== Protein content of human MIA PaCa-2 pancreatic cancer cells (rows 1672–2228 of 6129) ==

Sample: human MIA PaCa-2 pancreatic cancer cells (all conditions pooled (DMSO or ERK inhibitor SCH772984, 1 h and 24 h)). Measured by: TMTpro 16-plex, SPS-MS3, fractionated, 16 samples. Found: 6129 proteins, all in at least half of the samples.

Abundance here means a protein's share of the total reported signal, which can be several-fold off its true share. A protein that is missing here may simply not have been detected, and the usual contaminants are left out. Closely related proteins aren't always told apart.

Symbol,Amount (ppm)
NUDT19,100
RAVER1,100
AKR1B1,100
DIDO1,100
SLC16A1,100
CDK5RAP3,100
TM9SF4,100
PLRG1,100
NFU1,100
SCAF4,100
CIP2A,100
SUMF2,100
PMPCB,100
CTR9,100
POLR2E,100
FDXR,100
ATP5MJ,100
GATAD2A,100
CLTB,100
RNMT,99
MRPL11,99
UBE2Z,99
PHF3,99
GALNT2,99
AFDN,99
RPS6KA3,99
WDR6,99
PPFIBP1,99
TRIM32,99
PUM3,99
TP53I3,99
NOP16,98
FEN1,98
NUP62,98
VPS4A,98
MAGOHB,98
IMUP,98
MAD1L1,98
UBE2I,98
FASTKD2,98
PTER,97
DHX8,97
MPDU1,97
TXNDC9,97
SDF2,97
GYS1,97
TPD52,97
CHD8,97
CPSF7,97
COPZ1,97
OSTC,97
PYCR2,97
MRPS30,97
GPATCH8,97
GTF3C3,97
EWSR1,97
BCL2L13,96
PURB,96
CTSA,96
OCIAD1,96
WDR5,96
U2AF1,96
ARMT1,96
ECD,96
ZNF207,96
ERAL1,96
THUMPD1,96
NSDHL,95
POLR2B,95
RBM15,95
OSBPL8,95
ADK,95
SUPV3L1,95
MLEC,95
COPS4,95
BCS1L,95
ABCD3,95
TSNAX,95
NAA25,95
MEPCE,95
MAP2K3,95
VAC14,95
YKT6,95
MCCC1,95
SLC1A5,95
GNAS,94
MIA2,94
IDH3B,94
HTT,94
EP300,94
TYMS,94
ARPC1A,94
SEC62,94
DCTN3,94
MT1F,94
IDH3A,94
P4HA1,94
TUBB2B,94
FLOT1,94
SETD3,94
RIDA,94
SQOR,94
LIG1,93
TP63,93
TRNT1,93
CLASP2,93
MRPL1,93
L2HGDH,93
AASDHPPT,93
MRPS27,93
HMGB3,93
HIBCH,93
TRIP10,93
NQO2,93
CSNK1A1/CSNK1A1L,93
RRAS2,93
FXR2,93
ORC3,92
UBA3,92
SSR1,92
BOD1L1,92
GRIPAP1,92
COX5A,92
GINS4,92
MPST,92
TELO2,92
AFG2A,92
EPHX1,92
POLR1G,92
BTAF1,92
RPRD2,92
NDUFAF2,92
CAT,91
PHF6,91
NOL6,91
POLD1,91
RPRD1B,91
PPP4R1,91
UTP6,91
MYO9B,91
TRMT6,91
EIF4A2,91
SUGP2,91
TOX4,91
HSDL2,91
NIPSNAP2,91
CCNB1,91
ARFGAP2,91
CUL2,90
MRPS22,90
TBL1XR1,90
RPRD1A,90
TSFM,90
RTTN,90
ADAM9,90
FLYWCH2,90
PLIN2,90
CCDC50,90
GFM2,90
MMUT,90
NADK2,90
SHMT1,90
RSF1,90
PPP1R18,90
LTN1,90
IVD,90
DUSP3,89
WDR44,89
MRE11,89
DBT,89
RAB6A,89
UBAP2,89
ZC3HAV1L,89
CPSF1,89
NDUFA10,89
PTGES,89
CMTR1,89
DNPEP,89
BCR,88
GNL2,88
NFIC,88
FAM162A,88
CDC23,88
ILK,88
TRRAP,88
ACAP2,88
REEP5,88
CPT2,88
SNRPD1,88
USP11,88
PAFAH1B3,88
PYCR1,88
DCTN4,88
TRIR,88
EIF2B3,88
IBA57,88
IRGQ,88
ADAM10,87
PIK3R4,87
ENAH,87
HMGN4,87
PTPN23,87
CAB39,87
NFAT5,87
CSRP1,87
UQCRFS1/UQCRFS1P1,87
ARPP19,87
SEH1L,87
WDR70,87
ACBD3,87
RAD21,87
HCCS,87
PDCL3,87
SCAMP1,87
ARFGEF2,86
NDUFV2,86
PDLIM7,86
RPL27A,86
PPP6R1,86
UQCR10,86
TBCB,86
TMX3,86
ABRAXAS2,86
NFATC2IP,86
ACY1,86
TMEM214,86
SMG1,85
POLR1E,85
WASHC5,85
ASPSCR1,85
LRSAM1,85
IST1,85
URB2,85
STRIP1,85
GRHPR,85
UQCRB,85
GPHN,85
RFC4,85
H1-10,85
ASH2L,85
KPNA3,84
FKBP8,84
ELP2,84
KRI1,84
TXNDC12,84
CNOT3,84
CWF19L1,84
LYPLA1,84
RSBN1L,84
FASTKD5,84
TIMM21,84
ILKAP,84
HAGH,84
BAZ1A,84
MRPL21,84
ERH,84
CARS2,84
NDUFA8,83
USP47,83
MRPL46,83
CHMP1A,83
LPCAT1,83
RPS28,83
PURA,83
HINT2,83
ARMC10,83
SNRPB2,82
PODXL,82
OCRL,82
PPP2R5E,82
AK4,82
NCSTN,82
DNAJC11,82
CSTF1,82
MIPEP,82
ELOC,82
NF2,82
MECP2,82
SNTB2,82
BAG2,82
POLR2H,82
SNX9,82
POLR2C,82
PI4KA,82
METAP1,82
MRTO4,82
ARHGAP35,82
PSMD8,81
CNOT10,81
UPF2,81
TAF6,81
ZNF326,81
CUL4A,81
AKAP1,81
PARP4,81
POLE4,80
RPL37A,80
CCDC25,80
EIF4E2,80
DDX51,80
ARHGEF2,80
NUP85,80
VRK1,80
NEMF,80
CAP2,80
HMGCL,80
HIP1,80
LSM2,79
AGO2,79
AKAP8,79
DNAJC9,79
PHKB,79
PSMB7,79
ILVBL,79
PQBP1,79
FMNL2,79
SREK1,79
FTO,79
AAMP,79
SEPHS1,79
TBK1,79
GLA,79
USP8,79
TRMT1L,79
RAP1B/RAP1BL,79
YTHDF3,79
CBR3,79
MBNL1,79
DERA,79
CYP51A1,79
DIMT1,78
MTCL2,78
GSTT2B/GSTT2,78
CYB5R1,78
EIF3K,78
PCNT,78
UBFD1,78
RFC2,78
H6PD,78
STAM,78
EEF1E1,78
ARL8B,78
USP15,78
DDX54,78
ZMYND8,78
MACROH2A2,78
BACC1,78
MRPL44,78
ORC5,77
PPP1R7,77
NT5DC1,77
ACOX1,77
PKP3,77
ELMO2,77
NVL,77
PDHA1,77
SF3B5,77
CISD2,77
TRIP6,77
EXOC6B,77
TOR1AIP2,77
GNAI2,76
NOP53,76
LSG1,76
EIF2B5,76
PALS2,76
HEXIM1,76
SRPRA,76
BYSL,76
DUS3L,76
TUBGCP2,76
P4HA2,76
TBC1D9B,76
EXOSC7,76
DCAF1,76
FKBP15,76
MARCKSL1,76
ABCF3,76
UBE4B,76
GPD1L,76
ATG7,76
RPTOR,76
BCAR1,76
FYCO1,76
LARS2,75
TM4SF4,75
OSBPL9,75
BCKDHA,75
VPS13C,75
NDUFA4,75
RBM8A,75
MTR,75
ZNF598,75
MAP2K1,75
PGP,75
SLC25A11,75
MRPL49,75
FAM98B,75
METTL3,75
GCFC2,75
PPIH,75
POLDIP2,75
USP34,75
GRN,75
UBXN4,75
POLR1B,75
KNSTRN,75
YAP1,74
CDC27,74
FRYL,74
STUB1,74
PRCC,74
CRTAP,74
LRPAP1,74
MLF2,74
RBBP5,74
ANAPC1,74
RPF2,74
THOC5,74
PGM3,74
MCM3AP,74
SNRPC,74
WDR18,74
FNBP1L,74
MTPAP,73
STT3B,73
SPTLC1,73
DDX31,73
CSK,73
GALK2,73
TIAL1,73
EPS8L2,73
WASHC4,73
GTF3C5,73
ATP5ME,73
YY1,73
ENOPH1,73
GMFB,73
UBE4A,73
MRPL3,73
EPHA4,73
INTS14,73
BTF3L4,73
NIP7,73
GFUS,73
PCCB,73
CD81,73
AK3,73
CAMSAP2,73
TONSL,73
PPP1R21,72
IDI1,72
COPS7B,72
ZRANB2,72
ITCH,72
DIP2B,72
BPNT2,72
SRSF10,72
SH3BP4,72
TNPO2,72
ATG4B,72
UPF3B,72
HEBP1,72
EIF2AK4,72
DHTKD1,72
SPG7,72
INTS13,72
ENO2,71
STAMBP,71
CLTA,71
GOLGA2,71
MSH3,71
ANKLE2,71
STXBP1,71
PCF11,71
NHERF1,71
OXSR1,71
UBE2D3/UBE2D2,71
MORC3,71
WIZ,71
MRPL4,71
GRB2,71
DHX37,71
UBE2K,71
TRAPPC4,71
ARMC6,71
SLC4A1AP,70
ZFYVE16,70
GYG1,70
NUF2,70
PSMD14,70
KIFC1,70
EP400,70
NPM3,70
PNO1,70
DHRS7B,70
TBC1D10B,70
EGLN1,70
HPF1,70
MPI,70
PHF8,70
NUMB,70
CDK12,70
RAB27A,70
ASF1A,70
PITPNA,70
CASP8,70
MDC1,70
ZCCHC8,70
MTCL1,70
EXOC2,70
LMAN2,70
PHAX,69
POLR1F,69
KIF2C,69
CUX1,69
TRIM33,69
NMT2,69
ABHD14B,69
EDC3,69
NDUFAF4,69
SAP18,69
PSMD10,69
SERPINB8,69
PPP1R8,69
GK/GK3,69
AGFG1,69
TBC1D13,69
MRPL19,69
ATAD1,68
SLC12A7,68
PRPSAP1,68
TBC1D15,68
MTX2,68
ME1,68
DCUN1D1,68
KLC2,68
ATM,68
SRGAP1,68
NDUFAF3,68
RABGGTB,68
INTS3,68
PAK4,68
RGL2,68
EXOC8,67
APOBEC3C,67
PAPSS1,67
NUP37,67
CDC42BPA,67
SARM1,67
PDE12,67
ARFGAP1,67
NMD3,67
MSI2,67
RRP9,67
TSG101,67
RBM19,67